== C9orf78 (Splicing factor C9orf78), Homo sapiens (entries 1 to 272 of 545) ==

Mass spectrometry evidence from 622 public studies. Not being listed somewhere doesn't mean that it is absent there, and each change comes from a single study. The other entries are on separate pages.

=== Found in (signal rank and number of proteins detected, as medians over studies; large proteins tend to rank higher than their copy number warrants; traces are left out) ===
MOLT-4 cells | rank 710 of 5600 (2 studies, 580 to 840)
HSB-2 cells | rank 570 of 3300 (1 study)
A549-ACE2 cells (Homo sapiens with Severe acute respiratory syndrome-related coronavirus) | rank 790 of 5700 (1 study)
Huh7 xenograft tumor (Homo sapiens with Mus musculus) | rank 730 of 4400 (1 study)
NT2-D1 cells | rank 820 of 4800 (1 study)
mammary xenograft tumor (Homo sapiens with Mus musculus) | rank 1100 of 8100 (1 study)
A375R cells | rank 920 of 5600 (1 study)
SNU-C5 cells (Homo sapiens with Escherichia coli) | rank 1200 of 9100 (1 study)
SK-MEL-147 cells | rank 1100 of 8000 (1 study)
SNU-C5 cells | rank 1100 of 8000 (1 study)
UT-7 cells | rank 1000 of 5900 (1 study)
germinal vesicle oocytes | rank 1100 of 6000 (1 study)
NCI-H1975 cells | rank 1200 of 7900 (1 study)
RKO cells | rank 1100 of 5600 (8 studies, middle half 1000 to 1200)
cervical squamous cell carcinoma cells | rank 1200 of 6300 (1 study)
HaCaT cells (Homo sapiens with Human alphaherpesvirus 1) | rank 1200 of 5800 (1 study)
U1 cells (Homo sapiens with Human immunodeficiency virus 1) | rank 1300 of 6400 (1 study)
BeWo b30 cells | rank 1000 of 4000 (1 study)
NALM-6 cells | rank 1400 of 8100 (1 study)
Jurkat cells | rank 1200 of 5900 (18 studies, middle half 910 to 1400)
PLB-985 cells | rank 1200 of 5900 (1 study)
BLM cells | rank 1400 of 7700 (1 study)
KG-1a cells | rank 1300 of 6000 (1 study)
MM6 cells | rank 1300 of 5900 (1 study)
T-ALL cells | rank 1400 of 7500 (1 study)
Mono-Mac-6 cells | rank 1300 of 6000 (1 study)
MCF7 and T47D cells | rank 1400 of 7400 (1 study)
SET-2 cells | rank 1300 of 5900 (1 study)
LM2 cells | rank 1500 of 7400 (1 study)
KBM-7 cells | rank 1500 of 7500 (1 study)
HL-60 cells | rank 1300 of 5500 (4 studies, 950 to 2200)
KG-1 cells | rank 1400 of 6000 (1 study)
MEL202 R625G-DEG cells | rank 1600 of 7900 (1 study)
1BR3-hTERT cells | rank 1500 of 7400 (1 study)
OCI-Ly1 cells | rank 1600 of 7900 (1 study)
U937 cells | rank 1300 of 5400 (6 studies, 940 to 1500)
lymphoma cell lines | rank 1700 of 9100 (1 study)
HT-1080 cells | rank 1600 of 6600 (4 studies, 1100 to 3400)
imBMEP-A cells | rank 1100 of 3500 (1 study)
OCI-AML2 cells | rank 1400 of 5200 (2 studies)
SCC61 cells | rank 1100 of 3300 (1 study)
EOL-1 cells | rank 1500 of 5900 (1 study)
pancreatic cancer cells | rank 1600 of 7000 (2 studies, 890 to 2400)
A549 cells (Homo sapiens with Simian adenovirus Y25 with Severe acute respiratory syndrome coronavirus 2) | rank 1600 of 6400 (1 study)
OCI-AML5 cells | rank 1500 of 5900 (1 study)
K562 cells | rank 1600 of 6100 (21 studies, middle half 1200 to 2100)
H1975 cells | rank 1100 of 3000 (1 study)
hematopoietic stem cells | rank 1200 of 3500 (1 study)
SEM cells | rank 1800 of 8100 (1 study)
LGG275 astrocytoma cells | rank 1500 of 5300 (1 study)
SIG-M5 cells | rank 1600 of 5800 (1 study)
A549-ACE2 cells | rank 1600 of 5700 (3 studies, 690 to 2000)
synovial fibroblasts | rank 960 of 2200 (1 study)
KM12L4a cells | rank 1600 of 5600 (1 study)
SKM-1 cells | rank 1600 of 6000 (1 study)
trophectoderm-like cells | rank 1900 of 8600 (1 study)
OCI cells | rank 1100 of 2900 (1 study)
RS4;11 cells | rank 1600 of 5800 (1 study)
embryoid bodies | rank 1800 of 7200 (1 study)
KMS-34 cells | rank 1500 of 4700 (1 study)
CCRF-CEM cells | rank 1300 of 3600 (1 study)
Ewing sarcoma cells | rank 1900 of 7300 (1 study)
A549-ACE2 cells (Homo sapiens with Severe acute respiratory syndrome coronavirus 2) | rank 1600 of 5700 (3 studies, 730 to 2100)
RC-K8 cells | rank 1900 of 7800 (1 study)
T2 cells | rank 1500 of 4700 (1 study)
OCI-AML3 cells | rank 1500 of 4500 (2 studies, 1400 to 1500)
iPSC-derived retinal pigment epithelium | rank 1900 of 7600 (1 study)
hESC-derived organoids | rank 1900 of 7200 (1 study)
OV81.2 cells | rank 1900 of 7200 (1 study)
H460 cells | rank 1600 of 4800 (2 studies, 1100 to 2000)
JeKo-1 cells | rank 1700 of 5500 (1 study)
HEL92.1.7 cells | rank 1700 of 5800 (1 study)
DAOY cells | rank 1800 of 5900 (2 studies, 1300 to 2200)
ML-2 cells | rank 1700 of 5800 (1 study)
thymus | rank 1300 of 3100 (1 study)
RPMI-8226 cells | rank 1800 of 6200 (2 studies, 1200 to 2500)
cancer cell lines | rank 2000 of 6900 (2 studies, 1800 to 2100)
umbilical cord blood | rank 1100 of 2200 (1 study)
NB4 cells | rank 1700 of 4900 (2 studies, 1300 to 2000)
fibroblasts (Homo sapiens with Human betaherpesvirus 5) | rank 2000 of 6900 (1 study)
mammary epithelial and breast cancer cell lines | rank 1600 of 4300 (1 study)
neurons | rank 1900 of 5800 (1 study)
MDA-MB-436 cells | rank 1000 of 1600 (1 study)
double-positive cells | rank 1900 of 5800 (1 study)
stem cell-derived cerebral organoids | rank 1900 of 5600 (1 study)
PL-21 cells | rank 1900 of 5700 (1 study)
SiHa cells (Homo sapiens with Human papillomavirus type 16) | rank 1600 of 3900 (1 study)
MOLT-16 cells | rank 1500 of 3400 (1 study)
SQ20B cells | rank 1400 of 3200 (1 study)
SNU-423 cells | rank 2100 of 6600 (1 study)
MV4-11 cells | rank 2000 of 6300 (6 studies, 1600 to 4200)
K029A cells | rank 2100 of 6600 (1 study)
P12-ICHIKAWA cells | rank 1500 of 3300 (1 study)
CD34+ hematopoietic stem/progenitor cells | rank 2200 of 7000 (1 study)
colon cancer cells | rank 2000 of 6100 (1 study)
naive T cells | rank 1900 of 5400 (1 study)
osteosarcoma cells | rank 2200 of 7100 (1 study)
GSC456 glioblastoma stem cells | rank 2200 of 7000 (1 study)
neural progenitor cells | rank 2300 of 7300 (3 studies, 2100 to 2600)
HFFF-TERT fibroblasts (Homo sapiens with human cytomegalovirus) | rank 2100 of 5800 (1 study)
ALL-SIL cells | rank 1600 of 3300 (1 study)
HUVEC-CS cells | rank 2100 of 5900 (1 study)
A375 cells | rank 2100 of 6100 (11 studies, middle half 1800 to 2500)
neural stem cells | rank 2500 of 8400 (2 studies, 2400 to 2700)
KM12 cells | rank 2100 of 5500 (2 studies, 2000 to 2100)
A549 cells (Homo sapiens with Influenza A virus) | rank 2300 of 7100 (4 studies, 1500 to 3000)
THP-1 macrophages (Homo sapiens with Vaccinia virus) | rank 2400 of 7200 (1 study)
Hs 578T cells | rank 2100 of 5500 (1 study)
Hep3B2.1-7 cells | rank 2300 of 6600 (1 study)
trophectoderm stem cells | rank 1500 of 3000 (1 study)
PC-3 cells | rank 2500 of 7500 (5 studies, 1800 to 4000)
giant cell tumor of bone cells | rank 2400 of 7000 (1 study)
LM3 cells | rank 2100 of 5300 (1 study)
mobilized peripheral blood CD34+ cells | rank 2600 of 8300 (1 study)
Kasumi-1 cells | rank 1900 of 4200 (3 studies, 1700 to 1900)
Ishikawa cells | rank 2400 of 6800 (1 study)
peripheral blood mononuclear cells | rank 2300 of 6100 (4 studies, 2000 to 3500)
mesangial cells | rank 2500 of 6800 (1 study)
SK-N-BE(2) cells (Homo sapiens with Human alphaherpesvirus 3) | rank 2200 of 5600 (1 study)
JSQ-3 cells | rank 1700 of 3300 (1 study)
iPSC-derived neuronal cells | rank 2600 of 7600 (1 study)
A549 cells | rank 2500 of 6900 (17 studies, middle half 1700 to 3200)
memory T cells | rank 2300 of 5500 (1 study)
ovarian clear cell carcinoma cells | rank 2400 of 6100 (1 study)
MM.1S cells | rank 2400 of 6400 (6 studies, 1500 to 2700)
JJN-3 cells | rank 2800 of 8400 (1 study)
DKFZ-BT40 cells | rank 2300 of 5600 (1 study)
HPB-ALL cells | rank 1700 of 3200 (1 study)
EBC-1 cells | rank 2200 of 5000 (2 studies, 1500 to 2900)
iPSC-derived neurons | rank 2600 of 6900 (3 studies, 2400 to 4400)
AC16 cells (Homo sapiens with Severe acute respiratory syndrome coronavirus 2) | rank 2000 of 4400 (1 study)
293T cells (Homo sapiens with Severe acute respiratory syndrome coronavirus 2) | rank 2700 of 7600 (1 study)
MD55A3 cells | rank 2700 of 7700 (1 study)
leukemic stem/progenitor cells | rank 2800 of 7800 (1 study)
HaCaT cells | rank 2600 of 7100 (4 studies, 1200 to 4600)
HK-2 cells | rank 2100 of 4600 (2 studies, 1600 to 2600)
neuroblastoma cells | rank 1900 of 3800 (1 study)
HEK293 Flp-In cells | rank 2900 of 8400 (1 study)
THP-1 cells | rank 2500 of 6100 (8 studies, middle half 2300 to 2600)
H1299 cells | rank 2700 of 7300 (3 studies, 2000 to 3300)
SW480 and SW620 cells | rank 1900 of 3700 (1 study)
Merkel cell carcinoma xenograft tumor (Homo sapiens with Mus musculus) | rank 3300 of 11000 (1 study)
ABC-1 cells | rank 1800 of 3300 (1 study)
Panc-1 cells | rank 2600 of 6600 (5 studies, 1300 to 4500)
pancreatic cancer cell lines | rank 1900 of 3500 (1 study)
HAP1 cells | rank 2700 of 7100 (9 studies, middle half 2300 to 2800)
293T cells | rank 2800 of 7600 (1 study)
peripheral blood leukocytes | rank 2000 of 4100 (1 study)
SK-N-BE(2) cells | rank 2600 of 6600 (2 studies, 2400 to 2700)
Huh7 cells (Homo sapiens with Severe acute respiratory syndrome coronavirus 2) | rank 2400 of 5900 (2 studies, 1700 to 3200)
head and neck squamous cell carcinoma tumor | rank 3000 of 9200 (1 study)
NCI-H929 cells | rank 2900 of 8500 (1 study)
MelJuSo cells | rank 2600 of 6700 (1 study)
MDA-MB-231 cells | rank 2400 of 5700 (19 studies, middle half 2100 to 2700)
SW480 cells | rank 2700 of 6900 (7 studies, 1700 to 3400)
DLD-1 cells | rank 2200 of 4600 (7 studies, 1500 to 4700)
H9 embryonic stem cells | rank 2200 of 4600 (1 study)
Expi293F cells | rank 1900 of 3400 (1 study)
OV231 cells | rank 2800 of 7200 (1 study)
22Rv1 cells | rank 2300 of 5100 (5 studies, 1800 to 3600)
KM12SM cells | rank 2700 of 6700 (1 study)
intermediate monocytes | rank 2100 of 4100 (1 study)
SUP-T1 cells | rank 1700 of 2700 (2 studies, 1500 to 1900)
QBI-293 cells | rank 2700 of 7000 (1 study)
prostate cancer cells | rank 3000 of 8400 (2 studies, 2700 to 3300)
gastric cancer cell lines | rank 2800 of 7500 (1 study)
SW620 cells | rank 2700 of 6700 (4 studies, 2000 to 3000)
NCI-H2030 cells | rank 2600 of 6200 (1 study)
SK-BR-3 cells | rank 2500 of 5700 (2 studies, 1700 to 3300)
RD cells (Homo sapiens with Enterovirus A71) | rank 1700 of 2600 (1 study)
MDA-MB-468 cells | rank 2700 of 6700 (3 studies, 2600 to 3200)
CD3+ T cells | rank 1800 of 3100 (1 study)
Flp-In 293 cells | rank 2900 of 7700 (1 study)
HMC3 cells | rank 3000 of 8100 (2 studies, 2700 to 3200)
conventional CD4+ T cells | rank 1800 of 3000 (1 study)
U2OS cells | rank 2700 of 6700 (11 studies, middle half 2500 to 3200)
1321N1 cells | rank 3500 of 11000 (1 study)
HEK293 cells | rank 2800 of 6900 (34 studies, middle half 2300 to 3400)
TIG-3 cells | rank 2700 of 6700 (1 study)
patient-derived glioblastoma cells | rank 2100 of 4100 (1 study)
A-498 cells | rank 2900 of 7400 (1 study)
activated CD4+ T cells | rank 2000 of 3400 (1 study)
KM12C cells | rank 2800 of 6800 (1 study)
HEK293T cells | rank 2500 of 5700 (37 studies, middle half 1800 to 3000)
neutrophils | rank 1700 of 2500 (1 study)
HT-29 cells | rank 2900 of 7500 (5 studies, 2300 to 4800)
induced regulatory T cells | rank 2000 of 3500 (1 study)
regulatory T cells | rank 1900 of 3100 (1 study)
SD-1 cells | rank 2600 of 5700 (1 study)
HCT116 cells | rank 2600 of 6000 (22 studies, middle half 2000 to 3200)
MCF-7 cells | rank 2700 of 6400 (20 studies, middle half 2400 to 3200)
SW1990 cells | rank 2800 of 7000 (1 study)
hTERT RPE-1 cells | rank 3000 of 7800 (2 studies, 2900 to 3100)
T cells | rank 2200 of 4200 (4 studies, 520 to 2700)
LX-2 cells | rank 2900 of 7300 (2 studies, 2900 to 3000)
GP2d cells | rank 2700 of 6200 (1 study)
Ramos cells | rank 2800 of 6600 (3 studies, 1800 to 3100)
PSN1 cells | rank 3200 of 8900 (1 study)
LS174T cells | rank 2400 of 4700 (2 studies, 2200 to 2600)
SK-N-SH cells (Homo sapiens with Severe acute respiratory syndrome coronavirus 2) | rank 2300 of 4600 (1 study)
pluripotent stem cells | rank 2600 of 5600 (1 study)
SK-MEL-2 cells | rank 2800 of 6600 (1 study)
Huh7 cells | rank 3000 of 7500 (8 studies, middle half 2800 to 3400)
TEX cells | rank 2900 of 6800 (1 study)
Huh7 cells (Homo sapiens with SARS coronavirus) | rank 2800 of 6500 (1 study)
peripheral blood AML blasts | rank 2600 of 5500 (1 study)
MOLM-13 cells | rank 3000 of 7600 (2 studies, 1900 to 4200)
SK-OV-3 cells | rank 2200 of 3900 (3 studies, 510 to 2200)
induced pluripotent stem cells | rank 3100 of 7800 (13 studies, middle half 2600 to 4100)
melanoma | rank 3000 of 7400 (2 studies, 2300 to 3700)
SW48 cells | rank 2100 of 3400 (1 study)
VCaP cells | rank 2800 of 6300 (2 studies, 2800 to 2900)
BE(2)-C cells | rank 2600 of 5400 (2 studies, 1600 to 3700)
iPSC-derived midbrain progenitor cells | rank 2900 of 6700 (1 study)
monocytes | rank 2200 of 3900 (1 study)
Panc 10.05 cells | rank 2700 of 5500 (1 study)
BT-549 cells | rank 3000 of 7000 (3 studies, 2600 to 3200)
OPM-2 cells | rank 3200 of 8100 (1 study)
A549 cells (Homo sapiens with Severe acute respiratory syndrome coronavirus 2) | rank 2800 of 6000 (2 studies, 2500 to 3100)
A431 cells | rank 3200 of 8000 (2 studies, 2300 to 4200)
foreskin fibroblasts | rank 3100 of 7200 (1 study)
pancreatic islets | rank 3000 of 6900 (1 study)
RH36 cells | rank 2400 of 4300 (1 study)
SK-MEL-239 cells | rank 2500 of 4700 (1 study)
SH-SY5Y cells | rank 3200 of 7500 (11 studies, middle half 2100 to 3300)
iPSC-derived neural cells | rank 3300 of 8300 (1 study)
naive pluripotent stem cells | rank 2400 of 4300 (1 study)
NB1 cells | rank 3300 of 8300 (2 studies, 1700 to 5000)
embryonic stem cells | rank 3300 of 8100 (4 studies, 1500 to 3800)
skin fibroblasts | rank 3100 of 7300 (2 studies, 2600 to 3700)
Huh7 cells (Homo sapiens with MERS coronavirus) | rank 3000 of 6900 (1 study)
T-REx-293 cells | rank 3100 of 7100 (2 studies, 2700 to 3500)
cultured breast cell line | rank 3100 of 6900 (1 study)
HepG2 cells | rank 3300 of 7800 (12 studies, middle half 2500 to 3600)
bone marrow mesenchymal stem cells | rank 3100 of 7100 (1 study)
NLF cells | rank 2200 of 3600 (1 study)
telencephalic organoids | rank 2900 of 5900 (1 study)
AsPC-1 cells | rank 3100 of 6700 (1 study)
SKOV3-IP1 cells | rank 3000 of 6300 (1 study)
fibroblasts (Homo sapiens with human cytomegalovirus) | rank 3100 of 6600 (1 study)
LNCaP cells | rank 3300 of 7800 (2 studies, 2400 to 4300)
HFFF-TERT fibroblasts | rank 3100 of 6900 (2 studies)
cultured cancer cells | rank 3400 of 8300 (1 study)
MDA-MB-231-LM2 cells | rank 2800 of 5600 (1 study)
NCI-H1650 cells | rank 2200 of 3300 (1 study)
143B cells | rank 2500 of 4500 (1 study)
OKF6/TERT1 cells | rank 2400 of 4100 (1 study)
OVCAR-8 cells | rank 3000 of 6300 (2 studies, 2100 to 3900)
HFFF-TERT fibroblasts (Homo sapiens with Vaccinia virus) | rank 3200 of 6900 (2 studies, 3100 to 3200)
MIA PaCa-2 cells | rank 3000 of 6100 (8 studies, middle half 2100 to 3200)
HEL cells | rank 2800 of 5500 (1 study)
SK-N-BE(2)-C cells | rank 2600 of 4700 (1 study)
WPMY-1 cells | rank 2100 of 3100 (1 study)
acute myeloid leukemia cells | rank 2500 of 4300 (1 study)
OVCAR-3 cells | rank 3600 of 8700 (2 studies, 2900 to 4300)
THP-1 macrophages | rank 3100 of 6300 (2 studies, 2400 to 3800)
colorectal cancer organoids | rank 3100 of 6300 (2 studies, 2000 to 4100)
GAMG cells | rank 3200 of 7000 (2 studies, 2900 to 3600)
KARPAS-45 cells | rank 2300 of 3400 (1 study)
AML cells | rank 2900 of 5700 (3 studies, 2300 to 3300)
iPSC-derived cardiomyocyte differentiation culture | rank 2600 of 4400 (1 study)
SUM159PT cells | rank 2900 of 5600 (4 studies, 1100 to 3100)
IMR-32 cells | rank 2200 of 3200 (1 study)
WM239A cells | rank 3300 of 7200 (1 study)
A1847 cells | rank 2600 of 4400 (1 study)
OECM-1 cells | rank 3200 of 6700 (1 study)
keratinocytes | rank 2600 of 4200 (2 studies, 2500 to 2700)
HK-2 cells (Homo sapiens with Severe acute respiratory syndrome coronavirus 2) | rank 2600 of 4300 (1 study)
AC16 cells | rank 3200 of 6500 (2 studies, 3100 to 3300)
DU145 cells | rank 3100 of 6200 (2 studies, 2400 to 3900)
stem cell-derived islets | rank 2700 of 4700 (1 study)
AMO-1 cells | rank 2900 of 5300 (1 study)